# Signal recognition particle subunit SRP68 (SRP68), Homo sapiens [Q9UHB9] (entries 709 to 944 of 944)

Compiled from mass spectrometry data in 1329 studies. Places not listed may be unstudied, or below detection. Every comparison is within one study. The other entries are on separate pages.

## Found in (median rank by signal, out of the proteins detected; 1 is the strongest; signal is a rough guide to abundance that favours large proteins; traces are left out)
KURAMOCHI cells; rank 2000 of 5100 (1 study)
esophageal epithelium; rank 1400 of 2500 (1 study)
Huh7 cells (Homo sapiens with Zika virus); rank 1200 of 1800 (1 study)
trophectoderm stem cells; rank 1600 of 3000 (1 study)
stem cell-derived islets; rank 2000 of 4700 (1 study)
bronchoalveolar lavage fluid; rank 2000 of 4600 (1 study)
kidney; rank 2000 of 4500 (3 studies, 1400 to 2200)
sperm; rank 2000 of 4500 (4 studies, 680 to 2700)
NCI-H292 cells; rank 1300 of 2000 (1 study)
cytotrophoblast progenitor cells; rank 1600 of 2900 (1 study)
heart left ventricle; rank 2400 of 6800 (2 studies, 1600 to 3300)
hippocampus; rank 2000 of 4700 (2 studies, 1700 to 2400)
neutrophils; rank 1600 of 2900 (5 studies, 1400 to 2400)
jejunal enteroids; rank 2400 of 6700 (1 study)
cardiac microtissue; rank 1700 of 3300 (1 study)
olfactory bulb; rank 1700 of 3300 (1 study)
umbilical cord blood; rank 1400 of 2200 (1 study)
HepaRG cells; rank 1400 of 2200 (3 studies, 620 to 1400)
iris; rank 1600 of 2800 (1 study)
HK-2 cells; rank 2100 of 4600 (2 studies, 1800 to 2400)
alveolar type 2 epithelial cells; rank 1600 of 2600 (1 study)
gingival crevicular fluid (Homo sapiens with microbial community); rank 1500 of 2500 (1 study)
jejunal enterocytes; rank 2400 of 6200 (1 study)
thyroid gland; rank 2000 of 4100 (2 studies, 1900 to 2100)
RMG-1 cells; rank 1600 of 2500 (1 study)
carotid atherosclerotic plaque; rank 2100 of 4400 (1 study)
temporal cortex; rank 2200 of 4800 (2 studies, 1800 to 2600)
kidney organoids; rank 2000 of 3800 (2 studies, 1900 to 2000)
motor cortex; rank 1800 of 3000 (1 study)
blood neutrophils; rank 2000 of 4000 (6 studies, 1200 to 2600)
occipital cortex; rank 2000 of 3800 (1 study)
pheochromocytoma cells; rank 1900 of 3600 (1 study)
colon submucosa/wall; rank 1800 of 3000 (1 study)
high-grade glioma; rank 1900 of 3500 (2 studies, 1400 to 2500)
thoracic aorta; rank 2700 of 6800 (1 study)
vertebra; rank 2500 of 5700 (1 study)
H1975 cells; rank 1800 of 3000 (1 study)
left ventricle; rank 2600 of 6200 (3 studies, 2400 to 2700)
skeletal muscle; rank 2200 of 4400 (4 studies, 1400 to 2500)
blood; rank 2000 of 3400 (1 study)
mitral valve; rank 1800 of 3000 (1 study)
adipose tissue mast cells; rank 1800 of 3000 (1 study)
glioblastoma tumor; rank 1900 of 3100 (1 study)
jejunal mucosa; rank 2700 of 6400 (1 study)
small airway; rank 1800 of 2600 (1 study)
HSC-6 cells; rank 2000 of 3200 (1 study)
sonicate fluid; rank 1800 of 2700 (1 study)
tear fluid; rank 2000 of 3200 (2 studies, 1900 to 2100)
left atrium; rank 2600 of 5300 (1 study)
ovary; rank 2100 of 3600 (2 studies, 1500 to 2700)
ACH-3P cells; rank 1800 of 2600 (1 study)
dorsolateral prefrontal cortex; rank 1900 of 2800 (1 study)
amniotic fluid cells; rank 1900 of 2700 (1 study)
frontal cortex; rank 2300 of 4100 (3 studies, 1700 to 2800)
substantia nigra; rank 2600 of 5000 (2 studies, 2500 to 2600)
right atrium; rank 2700 of 5200 (2 studies, 2600 to 2800)
kidney tubules; rank 2600 of 5000 (1 study)
pelvis; rank 2700 of 5400 (1 study)
cultured adipocytes; rank 2900 of 6000 (1 study)
cerebral cortex; rank 2800 of 5500 (4 studies, 2100 to 3500)
skin mast cells; rank 2000 of 2900 (1 study)
tumor-associated macrophages; rank 2600 of 4700 (2 studies, 950 to 4200)
nasal mucosa; rank 2400 of 4000 (1 study)
femoral artery; rank 2300 of 3600 (1 study)
premotor cortex; rank 2400 of 3700 (1 study)
brainstem; rank 2500 of 4000 (1 study)
white matter; rank 3300 of 6900 (1 study)
skull; rank 2900 of 5100 (1 study)
pelvis bone marrow; rank 3000 of 5500 (1 study)
subcutaneous adipose tissue; rank 2600 of 3900 (3 studies, 1500 to 2900)
2-cell embryo; rank 3200 of 6100 (1 study)
myocardium; rank 3300 of 6000 (1 study)
temporal artery; rank 2800 of 4200 (1 study)
interventricular septum; rank 3700 of 5400 (1 study)

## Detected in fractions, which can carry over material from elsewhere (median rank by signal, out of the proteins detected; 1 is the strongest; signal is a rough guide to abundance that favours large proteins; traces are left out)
NCI-H358 cells in decellularized lung scaffold, extracellular matrix extract (Homo sapiens with Rattus norvegicus); rank 270 of 3000 (1 study)
fibroblasts, organelles; rank 440 of 6700 (1 study)
IMR-90 cells, insoluble fraction; rank 510 of 7300 (1 study)
fibroblasts, organelles (Homo sapiens with Murine respirovirus); rank 500 of 6700 (1 study)
Huh7 cells, cytoplasm; rank 520 of 5700 (1 study)
K562 cells, NP-40-soluble fraction; rank 500 of 5400 (1 study)
PC-3 cells, membranes; rank 470 of 4600 (1 study)
fetal cortex cerebroids, insoluble extracellular matrix fraction; rank 350 of 2500 (1 study)
HEK293 cells, nucleoplasm; rank 450 of 4000 (1 study)
Jurkat cells, extracellular vesicles; rank 410 of 3100 (2 studies, 300 to 520)
HEK293 cells, soluble fraction; rank 490 of 4300 (1 study)
H1299 cells, nuclear inclusions; rank 440 of 3300 (1 study)
rhabdomyosarcoma cells, membranes; rank 510 of 4500 (1 study)
fibroblasts, nucleus; rank 640 of 6600 (1 study)
fibroblasts, nucleus (Homo sapiens with Murine respirovirus); rank 650 of 6600 (1 study)
primary NK cells, extracellular vesicles; rank 350 of 1700 (1 study)
fibroblasts, cytosol (Homo sapiens with Murine respirovirus); rank 640 of 5900 (1 study)
HEK293T cells, FUS droplets; rank 420 of 2400 (1 study)
AMO-1 cells, cell surface; rank 470 of 3000 (2 studies, 400 to 550)
HepG2 cells, mitochondria; rank 360 of 1700 (1 study)
HEK293F cells, microsomes; rank 520 of 3500 (1 study)
MOLM-13 cells, mitochondria; rank 410 of 2100 (1 study)
fibroblasts, cytosol; rank 700 of 6100 (1 study)
RPMI 8226 cells, cell surface; rank 490 of 2900 (2 studies, 480 to 500)
HEK293F cells, cytoplasm; rank 690 of 5700 (1 study)
iPSC-derived cardiac fibroblast matrix, decellularized extracellular matrix; rank 710 of 5700 (1 study)
SK-BR-3 cells, membranes; rank 460 of 2500 (1 study)
MM.1S cells, cell surface; rank 510 of 2900 (1 study)
HEK293T cells, extracellular vesicles; rank 620 of 4200 (1 study)
virions (Zaire ebolavirus with Homo sapiens); rank 560 of 3300 (1 study)
fetal cortex cerebroids, soluble ECM fraction; rank 520 of 2800 (1 study)
HEK293 cells, cytosol; rank 590 of 3500 (1 study)
HEK293 cells, exported nanoparticle-condensate complexes; rank 520 of 2500 (1 study)
KOPN-8 cells, cell surface; rank 480 of 2100 (1 study)
K562 cells, lysosomal insoluble fraction; rank 630 of 3600 (1 study)
BV-173 cells, cell surface; rank 540 of 2500 (1 study)
L363 cells, cell surface; rank 620 of 3000 (1 study)
BEL-1 cells, cell surface; rank 550 of 2300 (1 study)
NCI-H358 tumoroids, extracellular matrix extract; rank 580 of 2500 (1 study)
HEK293T cells, gel filtration complex fractions; rank 460 of 1500 (1 study)
MCF-7 cells, extracellular vesicles; rank 570 of 2400 (2 studies, 550 to 600)
vascular smooth muscle cells, extracellular vesicles; rank 740 of 3900 (1 study)
HEK293T cells, microsomes; rank 970 of 6400 (1 study)
Jurkat cells, nucleus; rank 530 of 1900 (1 study)
HF-TERT fibroblasts, cell surface (Homo sapiens with human cytomegalovirus); rank 510 of 1700 (1 study)
MDA-MB-231 cells, nucleus; rank 860 of 4600 (1 study)
metastatic melanoma tissue, extracellular vesicles; rank 980 of 6000 (1 study)
K562 cells, lysosomes; rank 780 of 3700 (1 study)
engineered vascular tissue, ECM-enriched extract (guanidine); rank 1100 of 7800 (1 study)
NGP cells, plasma membrane; rank 980 of 5500 (1 study)
iPSC-derived cortical neurons, insoluble fraction; rank 760 of 3200 (1 study)
LAPC-4 cells, extracellular vesicles; rank 1000 of 5600 (1 study)
PNT2 cells, membranes; rank 750 of 3000 (1 study)
HCT116 cells, cytoplasm; rank 750 of 3000 (2 studies, 580 to 920)
apoptotic bodies, extracellular vesicles; rank 660 of 2200 (1 study)
MIA PaCa-2 cells, membranes; rank 670 of 2300 (1 study)
HCT116 cells, nucleus; rank 840 of 3500 (3 studies, 480 to 1000)
KBM-7 cells, chromatin; rank 810 of 3200 (1 study)
KM12L4a cells, culture medium; rank 750 of 2700 (1 study)
16HBE14o- cells, microvesicles; rank 890 of 3800 (1 study)
engineered vascular tissue, soluble extract; rank 1300 of 8100 (1 study)
pancreatic cancer cell lines, nucleus; rank 780 of 2800 (1 study)
HBEC34-KT cells, culture medium; rank 1000 of 5000 (1 study)
T128 cells, cell surface; rank 780 of 2800 (1 study)
ARH-77 cells, cell surface; rank 740 of 2500 (1 study)
EBV B lymphoblastoid cells, cell surface; rank 790 of 2700 (1 study)
myoblasts, membranes; rank 860 of 3000 (1 study)
K562 cells, mitochondria; rank 890 of 3100 (1 study)
PC-3 cells, extracellular vesicles; rank 960 of 3600 (1 study)
foreskin fibroblasts, cytoplasm; rank 1200 of 5900 (1 study)
liver, microsomes; rank 1000 of 3800 (1 study)
U2OS cells, nucleus; rank 910 of 3100 (1 study)
lung cancer cell lines, culture medium; rank 1100 of 4100 (1 study)
MDA-MB-231 cells, membranes; rank 1100 of 4300 (1 study)
cerebral cortex, synaptoneurosomes; rank 1300 of 5400 (1 study)
16HBE14o- cells, microvesicles (Homo sapiens with Mycobacteroides abscessus); rank 1200 of 4500 (1 study)
HCT116 cells, membranes; rank 1100 of 3800 (1 study)
naive pluripotent stem cells, chromatin; rank 1300 of 5600 (1 study)
BLaER1 cells, chromatin; rank 1200 of 4800 (1 study)
bronchial epithelial cells, mucus; rank 1100 of 4000 (1 study)
BEAS-2B cells, cytoplasm; rank 1100 of 3800 (1 study)
cancer-associated fibroblasts, culture medium; rank 1200 of 4100 (1 study)
retinal pigment epithelium, mitochondria-enriched fraction; rank 1200 of 4100 (1 study)
A549 cells, early endosomes (Homo sapiens with Influenza A virus); rank 2000 of 7400 (1 study)
glioblastoma cells, mitochondria-associated membranes; rank 2000 of 7500 (1 study)

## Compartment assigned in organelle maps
dense cytosol; MRC-5 cells, fibroblasts
cytosol, including cytoskeleton; HCC827 cells, MCF7 cells, NCI-H322 cells, U251 cells

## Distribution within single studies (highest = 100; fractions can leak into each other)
MDA-MB-453 cells 100, MDA-MB-231 cells 84, SUM185PE cells 67, HCC1599 cells 66, down to BT-549 cells 54
RKO cells 100, induced pluripotent stem cells 65, HT-29 cells 56
KOPN-8 cells cell surface 100, BEL-1 cells cell surface 86, BV-173 cells cell surface 83, REH cells cell surface 69, down to RS4;11 cells cell surface 45
THP-1 cells 100, Kasumi-1 cells 97, Mono-Mac-6 cells 96, UT-7 cells 91, down to RS4;11 cells 44
SK-BR-3 cells membranes 100, PNT2 cells membranes 66, Caco-2 cells membranes 29
MCF7 cells 100, Jurkat cells 96, LPS141 cells 90, A431 cells 88, down to K562 cells 25
OVSAHO cells 100, NIH:OVCAR-3 cells 83, CaOV3 cells 82, JHOC-5 cells 76, down to KURAMOCHI cells 41
fractions of HEK293T cells: whole 100, microsomes 94, REEP5-positive ER membrane vesicles 53
fractions of MDA-MB-231 cells: small extracellular vesicles 100, blebbisomes 37, motile vesicles 32, large extracellular vesicles 26

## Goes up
Crohn's disease affected area vs control, in ascending colon biopsies from pediatric patients: 1.7-fold (n=32)
EBV infection (2 days) vs uninfected, in primary B cells isolated from human peripheral blood and cultured: 1.3-fold (n=3)
EBV infection (4 days) vs uninfected, in primary B cells isolated from human peripheral blood and cultured: 1.4-fold (n=3)
EBV infection (7 days) vs uninfected, in primary B cells isolated from human peripheral blood and cultured: 1.5-fold (n=3)
EBV infection (14 days) vs uninfected, in primary B cells isolated from human peripheral blood and cultured: 1.7-fold (n=3)
EBV infection (28 days) vs uninfected, in primary B cells isolated from human peripheral blood and cultured: 1.8-fold (n=3)
triple-negative breast tumor vs matched adjacent non-tumor tissue, in surgically resected breast tissue from patients with triple-negative breast cancer: 1.6-fold (n=9)
SARS-CoV-2 infection (24 h) vs mock, in human Calu-3 cells: 1.5-fold (n=3)
Httex1 72Q-GFP vs GFP alone, in urea-soluble insoluble fraction of human HEK293 cells transfected with huntingtin exon 1 constructs: 3.1-fold (n=3)
7 days after wounding vs 1 day after wounding, in full-thickness skin biopsies from leg wounds of healthy older adults: 1.5-fold (n=14)
SW620 vs SW480 cells, in human SW620 colorectal adenocarcinoma cells vs human SW480 colorectal adenocarcinoma cells: 1.3-fold (n=3)
TNF plus cycloheximide (24 h) vs before treatment, in culture supernatant of human THP-1 cells: 21-fold (n=4)

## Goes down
BT-549 triple-negative breast cancer cells vs non-tumorigenic MCF-10A cells, in human BT-549 breast cancer cells vs human MCF-10A breast epithelial cells: 1.8-fold (n=9)
doxycycline-induced EWSR1-FLI1 knockdown vs untreated, in human CHLA-10 Ewing sarcoma cells with doxycycline-inducible EWSR1-FLI1 shRNA: 1.5-fold (n=3)
30 days of differentiation vs undifferentiated stem cells, in human neocortex-derived neuroepithelial stem cell cultures: 1.6-fold (n=3)
90 days of differentiation vs undifferentiated stem cells, in human neocortex-derived neuroepithelial stem cell cultures: 1.5-fold (n=3)
doxycycline-induced EWSR1-FLI1 knockdown vs untreated, in human EW-22 Ewing sarcoma cells with doxycycline-inducible EWSR1-FLI1 shRNA: 1.6-fold (n=3)
doxycycline-induced EWSR1-FLI1 knockdown vs untreated, in human EW-7 Ewing sarcoma cells with doxycycline-inducible EWSR1-FLI1 shRNA: 1.5-fold (n=3)
neoplastic parenchyma vs histologically healthy acinar parenchyma, in microdissected parenchymal regions of pancreas from pancreatic ductal adenocarcinoma patients: 3.1-fold (n=9)
day 20 of HC3X differentiation vs day 0 undifferentiated, in human induced pluripotent stem cells undergoing hepatogenic differentiation: 1.6-fold (n=4)
LYN knockout vs wild type, in secreted proteins in serum-free conditioned medium of human HS-5 bone marrow stromal cells: quantified only in LYN WT (n=3)
9 days of differentiation vs undifferentiated iPSCs, in human iPSC-derived NGN2-induced glial-free excitatory neurons (igNeurons) differentiated from iPSCs: 2.5-fold (n=3)
day 40 neurons vs undifferentiated iPSCs, in human iPSC-derived NGN2-induced glial-free excitatory neurons (igNeurons) differentiated from iPSCs: 2.4-fold (n=3)
day 60 vs day 5 of maturation, wild type, in human iPSC-derived cardiomyocytes: 1.9-fold (n=3)
day 10 of neuronal differentiation vs undifferentiated iPSCs, in human KOLF2.1J iPSCs differentiated into neurons in culture: 1.6-fold (n=5)
day 5 vs day 3 of doxycycline-induced NGN3 differentiation, in human NGN3-inducible iPSC-derived neurons (NGN3m line) differentiated in culture: 1.6-fold (n=3)
palbociclib (7 days) vs DMSO, in serum-containing medium, in human MDA-MB-231 breast cancer cells: 1.3-fold (n=2)
formalin-fixed paraffin-embedded vs fresh frozen preservation, in WHO grade I meningioma tumour tissue from patients: 1.6-fold (n=8)
acinar cell carcinoma vs normal, in formalin-fixed paraffin-embedded pancreas tissue from people: 1.9-fold (n=9)
pancreatoblastoma vs normal, in formalin-fixed paraffin-embedded pancreas tissue from people: 3.1-fold (n=9)
pancreatic ductal adenocarcinoma vs normal, in formalin-fixed paraffin-embedded pancreas tissue from people: 3.6-fold (n=9)
pancreatoblastoma vs acinar cell carcinoma, in formalin-fixed paraffin-embedded pancreas tissue from people: 1.7-fold (n=10)
long-term zinc treatment vs untreated, in human PC-3 prostate cancer cells: 1.7-fold (n=3)
DON vs untreated, in human U937 promonocytic cells: 1.3-fold (n=3)
DON plus prostratin vs untreated, in human U937 promonocytic cells: 1.4-fold (n=3)

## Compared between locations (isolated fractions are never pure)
nucleus vs cytoplasm in mock-infected cells, in Homo sapiens cultured cells: 2.9-fold lower (n=4)
supermeres vs extracellular vesicle pellet, 3D culture, in conditioned medium of human DiFi colorectal cancer cells: quantified only in EV pellet 3D (n=3)
fibroblastic foci vs IPF alveoli, in laser-capture microdissected formalin-fixed lung tissue from humans: 2-fold lower (n=12)
fibroblasts vs iPSCs, in Homo sapiens: 1.3-fold higher (n=3)
nuclear vs cytoplasmic fraction, mock-infected, in Homo sapiens foreskin fibroblasts: 6.4-fold lower (n=3)
nuclear fraction vs cytoplasmic fraction, in Homo sapiens HEK293F cells: 4.1-fold lower (n=4)
Huh-7 Lunet hepatoma cells vs HEK293 cells, in Homo sapiens: 1.5-fold lower (n=4)
KURAMOCHI vs OVSAHO cells, in Homo sapiens: 2.4-fold lower (n=6)
KURAMOCHI vs NIHOVCAR3 cells, in Homo sapiens: 2-fold lower (n=6)
KURAMOCHI vs CAOV3 cells, in Homo sapiens: 2-fold lower (n=6)
low-density vs normal-density neutrophils, both from G-CSF-treated donors, in Homo sapiens: 3.3-fold higher (n=6)
MoVes vs small EVs, in extracellular vesicles from human MDA-MB-231 breast cancer cells: 3-fold lower (n=3)
nucleus vs whole cell input, in human neural stem cells: 1.6-fold lower (n=4)
nucleus vs cytosol, in human neural stem cells: 1.7-fold lower (n=4)
islets vs exocrine tissue, non-pregnant, in Homo sapiens: 1.7-fold lower (n=6)
stroma vs tumor epithelium, in Homo sapiens: 4.5-fold lower (n=15)
PC3 vs 22RV1 cells, both vehicle controls in full medium, in Homo sapiens: 6.3-fold higher (n=2)
RKO cells vs iPSCs, in Homo sapiens: 1.5-fold higher (n=3)
SCC-25 cells vs HSC-6 cells, in Homo sapiens: 2.5-fold higher (n=3)
small extracellular vesicles vs cell lysate, in human SW480 colorectal cancer cells: quantified only in SW480 lysate (n=3)

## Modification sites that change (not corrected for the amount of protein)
S16 phosphorylation (Q9UHB9): monkeypox virus infection (24 h) vs mock, in human foreskin fibroblast HFF-1 cells: quantified only in MPXV 24 h (n=5)
S16 phosphorylation (Q9UHB9): vvDD-IL2 vaccinia virus infection vs mock, in human PANC-1 pancreatic carcinoma cells: 3-fold higher (n=4)
S22 phosphorylation (Q9UHB9): vvDD-IL2 vaccinia virus infection vs mock, in human PANC-1 pancreatic carcinoma cells: 2.7-fold higher (n=4)
S267 phosphorylation (Q9UHB9): 30 min anti-IgM stimulation vs unstimulated, both with DMSO solvent, in human BL-2 Burkitt lymphoma cells: 1.4-fold higher (n=2)
S267 phosphorylation (Q9UHB9): Salmonella infection (30 min) vs uninfected, in human HCT116 cells: 2.4-fold higher (n=3)
S267 phosphorylation (Q9UHB9): Salmonella infection for 2 h vs 30 min, in human HCT116 cells: 1.8-fold lower (n=3)
S267 phosphorylation (Q9UHB9): 10% serum (10 min) vs untreated, in human ML-1 cells: 12-fold higher (n=4)
S27 phosphorylation (Q9UHB9): vvDD-IL2 vaccinia virus infection vs mock, in human PANC-1 pancreatic carcinoma cells: 7.7-fold higher (n=4)
S45 phosphorylation (Q9UHB9): vvDD-IL2 vaccinia virus infection vs mock, in human PANC-1 pancreatic carcinoma cells: 5.6-fold higher (n=4)
S48 phosphorylation (Q9UHB9): vvDD-IL2 vaccinia virus infection vs mock, in human PANC-1 pancreatic carcinoma cells: 4.2-fold higher (n=4)
S613 phosphorylation (Q9UHB9): 30 min anti-IgM stimulation vs unstimulated, both with DMSO solvent, in human BL-2 Burkitt lymphoma cells: 1.8-fold higher (n=2)